== Abca3 (Phospholipid-transporting ATPase ABCA3), Mus musculus ==

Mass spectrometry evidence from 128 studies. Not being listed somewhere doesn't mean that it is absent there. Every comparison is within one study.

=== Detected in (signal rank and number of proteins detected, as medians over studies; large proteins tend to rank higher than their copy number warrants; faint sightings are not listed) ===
* alveolar type 2 cells	no. 250 of 3700 (1 study)
* type II pneumocytes	no. 500 of 1600 (1 study)
* Hepa 1-6 cells	no. 2000 of 7800 (1 study)
* N9 microglia	no. 1900 of 6300 (1 study)
* lung	no. 1900 of 5800 (17 studies, middle half 1500 to 2700)
* kidney tubules	no. 2000 of 6100 (2 studies, 1700 to 2300)
* cultured hippocampal neurons	no. 1700 of 4400 (1 study)
* pancreatic islets	no. 2400 of 8500 (2 studies, 1500 to 3300)
* tendon	no. 1400 of 2300 (1 study)
* reticulocytes	no. 1600 of 2700 (1 study)
* NSC-34 cells	no. 2500 of 6300 (1 study)
* podocytes	no. 2800 of 7400 (1 study)
* striatum	no. 3100 of 8800 (1 study)
* cortical astrocytes	no. 2800 of 6500 (1 study)
* sperm	no. 2500 of 4700 (2 studies)
* liver-recruited macrophages	no. 2500 of 4600 (1 study)
* fetal liver HSPCs	no. 2300 of 3800 (1 study)
* bone marrow-derived macrophages	no. 3000 of 6200 (6 studies, 1900 to 4100)
* mixed forebrain culture	no. 2200 of 3300 (1 study)
* dorsal root ganglion	no. 3500 of 7900 (3 studies, 3400 to 4200)
* hippocampal neurons	no. 3400 of 7300 (2 studies, 3000 to 3800)
* bone marrow monocytes	no. 2600 of 4200 (1 study)
* thalamus	no. 3700 of 8800 (1 study)
* corpus callosum	no. 2700 of 4500 (1 study)
* lung fibroblasts	no. 3400 of 7100 (1 study)
* alveolar macrophages	no. 2600 of 4000 (1 study)
* glomerulus	no. 3500 of 7200 (2 studies, 3400 to 3600)
* RAW264.7 cells	no. 3200 of 6200 (1 study)
* cortical neurons	no. 3200 of 6000 (5 studies, 2200 to 4300)
* primary neurons	no. 4000 of 9200 (1 study)
* kidney	no. 3200 of 5900 (16 studies, middle half 2500 to 3600)
* MIN6 cells	no. 3900 of 8300 (1 study)
* colon epithelial cells	no. 3500 of 6800 (1 study)
* blastocyst	no. 2800 of 4200 (1 study)
* intestinal epithelial cells	no. 3700 of 7300 (1 study)
* B cells	no. 3800 of 7500 (1 study)
* prefrontal cortex	no. 3500 of 6200 (1 study)
* hippocampus	no. 3900 of 7700 (3 studies, 2600 to 4300)
* hepatoma cells	no. 4200 of 8600 (1 study)
* bone marrow inflammatory monocytes	no. 3700 of 6700 (1 study)
* J774A.1 cells	no. 3500 of 5900 (1 study)
* cortical neurons (Mus musculus with West Nile virus)	no. 3200 of 4800 (1 study)
* cortex	no. 3900 of 6700 (1 study)
* small intestine	no. 4000 of 6900 (1 study)
* colon epithelium (Mus musculus with Citrobacter rodentium)	no. 3800 of 6300 (1 study)
* cerebral cortex	no. 3700 of 5800 (4 studies, 1500 to 4800)
* brain	no. 4300 of 7600 (9 studies, middle half 3400 to 4700)
* pancreatic cancer cells	no. 4200 of 7100 (1 study)
* preosteoclasts	no. 3700 of 5600 (1 study)
* liver	no. 4000 of 6100 (10 studies, middle half 3200 to 4400)
* pancreas	no. 4600 of 7900 (1 study)
* immortalized bone marrow-derived macrophages	no. 4200 of 6300 (1 study)
* spinal cord	no. 4400 of 6900 (1 study)
* IMG microglial cells	no. 4700 of 7700 (2 studies, 4400 to 5000)
* stomach	no. 4600 of 7100 (1 study)
* liver sinusoidal endothelial cells	no. 4400 of 6500 (1 study)
* spleen	no. 4800 of 7500 (3 studies, 4300 to 6300)
* kidney glomerulus	no. 5300 of 8800 (1 study)
* glomeruli	no. 6800 of 9700 (1 study)

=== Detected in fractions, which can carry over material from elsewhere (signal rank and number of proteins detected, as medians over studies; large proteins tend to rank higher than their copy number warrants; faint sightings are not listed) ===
* lung, integral membranes	no. 61 of 2200 (1 study)
* kidney, integral membranes	no. 310 of 1700 (1 study)
* RAW264.7 cells, phagosomes	no. 450 of 2800 (1 study)
* lung, extracellular vesicles	no. 530 of 2600 (1 study)
* B16-F1 cells, extracellular vesicles	no. 410 of 1500 (1 study)

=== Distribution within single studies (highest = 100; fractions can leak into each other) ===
* kidney 100, brain 52, liver 42
* lung 100, kidney 48, spleen 37, stomach 33, down to gonadal adipose tissue 15
* dorsal root ganglion 100, dorsal spinal cord 61, sciatic nerve 33
* fractions of 4T1 cells: motile vesicles 100, 2800 g pellet 92, small extracellular vesicles 87, blebbisomes 73, down to large extracellular vesicles 42

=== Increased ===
* LPS + IL-4 stimulation vs naive [primary B cells from mouse lymph nodes, activated in culture]: 25x (n=3)
* TLR9 ligand added vs none, in wild-type B cells stimulated with anti-IgM and anti-CD40 [splenic CD23+ B cells from mice, purified and stimulated in vitro]: 2.1x (n=4)
* TLR9 ligand added vs none, in Rock1 knockout B cells stimulated with anti-IgM and anti-CD40 [splenic CD23+ B cells from mice, purified and stimulated in vitro]: 1.9x (n=4)
* anti-CD40 + IL-4 (40 h) vs naive [B cells purified from lymph nodes of adult C57BL/6 mice]: 1.8x (n=3)
* anti-IgM + IL-4 (40 h) vs naive [B cells purified from lymph nodes of adult C57BL/6 mice]: 1.6x (n=3)
* blastocyst vs full-grown oocyte [blastocysts from C57BL/6J female x PWK/PhJ male mice, cultured in vitro from 8-cell embryos vs full-grown oocytes of C57BL/6J female mice]: quantified only in Blastocyst (n=2)
* mTOR inhibitor (2 days) vs normal E4.5 [single pre-implantation mouse embryos]: 2.1x (n=5)
* mTOR inhibitor (5 days) vs normal E4.5 [single pre-implantation mouse embryos]: 4.2x (n=4)
* CD3/CD28 activation for 48 h vs non-stimulated, empty vector [primary CD4+ T cells from mice transduced with an empty vector]: 1.6x (n=4)
* lysolecithin lesion at 7 dpi vs no injection [corpus callosum of mice]: 1.6x (n=4)
* Slc6a6 (TauT) knockout vs wild type [Lin-negative leukemia stem cells sorted from spleens of leukemic mice]: 1.6x (n=5)
* liver-specific Lonp1 knockout vs wild type [liver of mice]: 1.7x (n=3)
* 450 mOsm/l medium vs 350 mOsm/l control, both at 37 °C [quiescent primary lung fibroblasts from mice, grown to confluence in culture]: 1.4x (n=2)
* 32 °C vs 37 °C, both in 350 mOsm/l medium [quiescent primary lung fibroblasts from mice, grown to confluence in culture]: 1.6x (n=2)
* beta-cell Vps41 knockout vs floxed control [pancreatic islets of female mice]: 5x (n=3)
* IFN-γ and LPS (24 h) vs untreated [mouse RAW264.7 macrophage cell line]: 27x (n=3, technical repeats)

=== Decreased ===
* activated vs naive [primary B cells from mouse lymph nodes]: quantified only in Naive (n=3)
* LPS and IL-4 (24 h) vs naive [CD19+ B cells sorted from lymph nodes of adult C57BL/6 mice]: 2.1x (n=3)
* FOXO inhibitor vs none, both under mTOR inhibitor for 5 days [single pre-implantation mouse embryos]: 1.7x (n=4)
* chronic inflammation vs control, in CD11b-low precursors [Ly6C-high CD11b-low monocytes (homeostatic osteoclast precursors) sorted from bone marrow of mice]: 2x (n=4)
* bleomycin (21 days) vs PBS, in wild type [lung of adult C57BL/6J mice]: 1.3x (n=3)

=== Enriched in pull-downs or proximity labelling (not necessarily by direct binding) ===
* LysoTag lysosome IP vs mock IP, wild-type VPS35 [anti-HA pull-downs from immortalized mouse embryonic fibroblasts]: 15x (n=6)
* LysoTag lysosome IP vs mock IP, VPS35 D620N [anti-HA pull-downs from immortalized mouse embryonic fibroblasts]: 25x (n=6)
* LysoTag lysosome IP vs mock IP [anti-HA pull-downs from homozygous VPS35 D620N knock-in mouse embryonic fibroblasts]: 4.9x (n=6)
* LysoTag (L+) lysosome IP vs control (L-) IP [lysosome immunoprecipitates from liver of adult mice]: 47x (n=3)
* TMEM192-3xHA anti-HA LysoIP vs untagged background, cells without human APOE [anti-HA lysosome immunoprecipitates from mouse Neuro-2a neuroblastoma cells]: 13x (n=3)
* TMEM192-3xHA anti-HA LysoIP vs untagged background, cells expressing human APOE3 [anti-HA lysosome immunoprecipitates from mouse Neuro-2a neuroblastoma cells]: 21x (n=3)
* TMEM192-3xHA anti-HA LysoIP vs untagged background, cells expressing human APOE4 [anti-HA lysosome immunoprecipitates from mouse Neuro-2a neuroblastoma cells]: 19x (n=3)

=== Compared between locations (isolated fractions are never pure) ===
* MoVes vs large EVs [extracellular vesicles from mouse 4T1 breast cancer cells]: 2x higher (n=3)
* cTECs vs mTECs [Mus musculus]: 1.4x lower (n=3)
* dorsal spinal cord vs dorsal root ganglia [Mus musculus]: 1.6x lower (n=6)
* kidney vs brain [Mus musculus]: 1.9x higher (n=2)
* lung vs liver, ZT7 [Mus musculus nuclear extract]: 13x higher (n=3)
* lung vs liver, ZT10 [Mus musculus nuclear extract]: 3.8x higher (n=3)